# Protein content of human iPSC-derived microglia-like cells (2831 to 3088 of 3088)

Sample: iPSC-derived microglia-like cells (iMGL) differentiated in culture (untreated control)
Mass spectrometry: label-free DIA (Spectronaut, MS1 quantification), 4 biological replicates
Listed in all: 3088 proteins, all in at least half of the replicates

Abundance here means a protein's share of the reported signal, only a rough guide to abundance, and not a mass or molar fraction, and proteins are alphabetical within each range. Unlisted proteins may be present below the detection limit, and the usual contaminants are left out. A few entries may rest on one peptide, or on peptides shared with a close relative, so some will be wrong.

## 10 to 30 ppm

| gene | accession |
| --- | --- |
| ABCA1 | O95477 |
| AIFM2 | Q9BRQ8 |
| AKAP8L | Q9ULX6 |
| ARHGEF7 | Q14155 |
| ARMC6 | Q6NXE6 |
| ATPAF1 | Q5TC12 |
| BDH2 | Q9BUT1 |
| BORCS7 | Q96B45 |
| CCDC25 | Q86WR0 |
| CCNH | P51946 |
| CD99L2 | Q8TCZ2 |
| CGNL1 | Q0VF96 |
| CHCHD6 | Q9BRQ6 |
| CHD2 | O14647 |
| CHMP6 | Q96FZ7 |
| CIAO2B | Q9Y3D0 |
| CRABP2/CRABP1 | P29373 |
| CSNK1A1 | P48729 |
| CYB5R4 | Q7L1T6 |
| CYP51A1 | Q16850 |
| EDC4 | Q6P2E9 |
| EFR3A | Q14156 |
| ELP1 | O95163 |
| EMC4 | Q5J8M3 |
| EMC8 | O43402 |
| ERGIC3 | Q9Y282 |
| FNDC3B | Q53EP0 |
| GALNT1 | Q10472 |
| GNL1 | P36915 |
| GOLGA2 | Q08379 |
| GTF2H2/GTF2H2C | Q13888 |
| HLA-DRA | P01903 |
| HNRNPLL | Q8WVV9 |
| IRF2BP2 | Q7Z5L9 |
| ITGAE | P38570 |
| ITGB3 | P05106 |
| LARP1 | Q6PKG0 |
| LEMD3 | Q9Y2U8 |
| LEPROT | O15243 |
| LIMD1 | Q9UGP4 |
| LSM2 | Q9Y333 |
| MGST3 | O14880 |
| MRPS30 | Q9NP92 |
| MTMR6 | Q9Y217 |
| NBEAL2 | Q6ZNJ1 |
| NCK2 | O43639 |
| NDUFA3 | O95167 |
| NEMF | O60524 |
| NES | P48681 |
| OSBPL3 | Q9H4L5 |
| PFN2 | P35080 |
| PHF6 | Q8IWS0 |
| PIPSL/PIP5K1A | A2A3N6 |
| PNPT1 | Q8TCS8 |
| PPIC | P45877 |
| PSME4 | Q14997 |
| Q6ZSR9 | Q6ZSR9 |
| RABGAP1 | Q9Y3P9 |
| RCC1L | Q96I51 |
| RCSD1 | Q6JBY9 |
| RGS10 | O43665 |
| RGS14 | O43566 |
| RIMOC1 | A6NDU8 |
| RTN4IP1 | Q8WWV3 |
| SCAF4/SCAF8 | O95104 |
| SEPTIN8 | Q92599 |
| SERPINB2 | P05120 |
| SGTA | O43765 |
| SH3GLB2 | Q9NR46 |
| SPG11 | Q96JI7 |
| SQLE | Q14534 |
| SSH3 | Q8TE77 |
| SSR3 | Q9UNL2 |
| TAGLN | Q01995 |
| TIGD1 | Q96MW7 |
| TMEM164 | Q5U3C3 |
| TRABD | Q9H4I3 |
| TRIOBP | Q9H2D6 |
| TRMT10C | Q7L0Y3 |
| TSPYL2 | Q9H2G4 |
| TUBGCP2 | Q9BSJ2 |
| TXLNA | P40222 |
| U2AF1 | Q01081 |
| UBE4B | O95155 |
| UPF3B | Q9BZI7 |
| VAV3 | Q9UKW4 |
| ZDHHC5 | Q9C0B5 |
| ZRANB3 | Q5FWF4 |

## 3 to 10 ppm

| gene | protein id |
| --- | --- |
| ACTR10 | Q9NZ32 |
| ALG10/ALG10B | Q5BKT4 |
| ANKS1A | Q92625 |
| ARHGAP12 | Q8IWW6 |
| ATM | Q13315 |
| ATP2C1 | P98194 |
| BECN1 | Q14457 |
| BLTP3A | Q6BDS2 |
| BTN2A1 | Q7KYR7 |
| BYSL | Q13895 |
| C6orf120 | Q7Z4R8 |
| CALD1 | Q05682 |
| CAST | P20810 |
| CCDC50 | Q8IVM0 |
| CD163L1 | Q9NR16 |
| CD59 | P13987 |
| CDK16 | Q00536 |
| CDK9 | P50750 |
| CES1 | P23141 |
| CHCHD7 | Q9BUK0 |
| CLEC16A | Q2KHT3 |
| CNOT2 | Q9NZN8 |
| COG4 | Q9H9E3 |
| COQ8B | Q96D53 |
| CSTF1 | Q05048 |
| CYRIA | Q9H0Q0 |
| DCTN5 | Q9BTE1 |
| DDI2 | Q5TDH0 |
| DDRGK1 | Q96HY6 |
| DEF6 | Q9H4E7 |
| DICER1 | Q9UPY3 |
| DKC1 | O60832 |
| DNAJA3 | Q96EY1 |
| EIPR1 | Q53HC9 |
| ENG | P17813 |
| ERLEC1 | Q96DZ1 |
| FGR | P09769 |
| GDE1 | Q9NZC3 |
| GOLGA3 | Q08378 |
| HEATR3 | Q7Z4Q2 |
| HEATR5B | Q9P2D3 |
| INTS11 | Q5TA45 |
| IPO8 | O15397 |
| JAK1 | P23458 |
| JTB | O76095 |
| LPP | Q93052 |
| LRCH4 | O75427 |
| LTB4R | Q15722 |
| LUC7L | Q9NQ29 |
| MAD1L1 | Q9Y6D9 |
| MIA2 | Q96PC5 |
| MOCS3 | O95396 |
| MPO | P05164 |
| MRPS11 | P82912 |
| MTMR12 | Q9C0I1 |
| MYO1G | B0I1T2 |
| NDUFA2 | O43678 |
| NEK9 | Q8TD19 |
| NHLRC2 | Q8NBF2 |
| NSUN2 | Q08J23 |
| NUP85 | Q9BW27 |
| ORAI1 | Q96D31 |
| OXR1 | Q8N573 |
| P4HA2 | O15460 |
| PCDHGA11 | Q9Y5H2 |
| PCYOX1L | Q8NBM8 |
| PDIA5 | Q14554 |
| PDS5B | Q9NTI5 |
| PEX19 | P40855 |
| PIAS2 | O75928 |
| PIBF1 | Q8WXW3 |
| PIGK | Q92643 |
| PIN1 | Q13526 |
| POLR2H | P52434 |
| PPP4R2 | Q9NY27 |
| PSEN1 | P49768 |
| PTDSS2 | Q9BVG9 |
| PTPN2 | P17706 |
| QTRT2 | Q9H974 |
| RABEP2 | Q9H5N1 |
| RAD9A | Q99638 |
| RASA4B/RASA4 | C9J798 |
| RAVER1 | Q8IY67 |
| RBM4 | Q9BWF3 |
| RELB | Q01201 |
| RHBDF2 | Q6PJF5 |
| RNF123 | Q5XPI4 |
| RNF14 | Q9UBS8 |
| RNF214 | Q8ND24 |
| RPTOR | Q8N122 |
| RUNDC3A | Q59EK9 |
| RUNX3 | Q13761 |
| SARS2 | Q9NP81 |
| SCFD2 | Q8WU76 |
| SEC16A | O15027 |
| SHPK | Q9UHJ6 |
| SIGLEC7 | Q9Y286 |
| SLC1A5 | Q15758 |
| SLC39A7 | Q92504 |
| SLC41A3 | Q96GZ6 |
| SLC4A2/SLC4A3 | P04920 |
| SLC4A7 | Q9Y6M7 |
| SNX24 | Q9Y343 |
| SORBS3 | O60504 |
| SPTAN1 | Q13813 |
| STK3 | Q13188 |
| STRIP1 | Q5VSL9 |
| STRN4 | Q9NRL3 |
| SUPV3L1 | Q8IYB8 |
| TDRKH | Q9Y2W6 |
| TMLHE | Q9NVH6 |
| TMUB1 | Q9BVT8 |
| TOE1 | Q96GM8 |
| TPCN1 | Q9ULQ1 |
| TRAF3IP3 | Q9Y228 |
| TRIO | O75962 |
| TUBGCP3 | Q96CW5 |
| UBAP2L | Q14157 |
| UBE2G2 | P60604 |
| USP11 | P51784 |
| USP47 | Q96K76 |
| VCPIP1 | Q96JH7 |
| VIPAS39 | Q9H9C1 |
| YBX3 | P16989 |
| YY1 | P25490 |
| ZC3H12B | Q5HYM0 |

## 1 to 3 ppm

| gene | protein id |
| --- | --- |
| ACAD10 | Q6JQN1 |
| ADO | Q96SZ5 |
| AGA | P20933 |
| ANP32E | Q9BTT0 |
| BABAM1 | Q9NWV8 |
| CA8 | P35219 |
| CASP7 | P55210 |
| COL3A1 | P02461 |
| COMMD5 | Q9GZQ3 |
| DTD1 | Q8TEA8 |
| ENO3 | P13929 |
| FNDC3A | Q9Y2H6 |
| IFI30 | P13284 |
| IL6 | P05231 |
| MT-CO3 | P00414 |
| PARS2 | Q7L3T8 |
| PHGDH | O43175 |
| PLEKHF2 | Q9H8W4 |
| PSEN2 | P49810 |
| RNASEL | Q05823 |
| SLC43A2 | Q8N370 |
| SLC4A8 | Q2Y0W8 |
| SP100 | P23497 |
| SRXN1 | Q9BYN0 |
| TAOK1 | Q7L7X3 |
| TRAV19 | A0A0A6YYK7 |
| TUBB8 | Q3ZCM7 |

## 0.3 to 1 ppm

| gene | accession |
| --- | --- |
| ARR3 | P36575 |
| COL1A2 | P08123 |
| DNM3 | Q9UQ16 |
| DUS3L | Q96G46 |
| HLA-DPA1 | P20036 |
| PEX16 | Q9Y5Y5 |
| PTMA | P06454 |
| TAB1 | Q15750 |
| TPRG1L | Q5T0D9 |

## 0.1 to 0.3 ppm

| gene name | protein id |
| --- | --- |
| AXL | P30530 |
| PRR4 | Q16378 |
| UCK1 | Q9HA47 |

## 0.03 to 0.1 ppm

| gene | accession |
| --- | --- |
| COL1A1 | P02452 |
| CSRP2 | Q16527 |

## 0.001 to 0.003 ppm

| symbol | accession |
| --- | --- |
| CPS1 | P31327 |

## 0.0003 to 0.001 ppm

| gene | accession |
| --- | --- |
| PRRC2A | P48634 |

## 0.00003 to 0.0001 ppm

| gene | accession |
| --- | --- |
| PIGR | P01833 |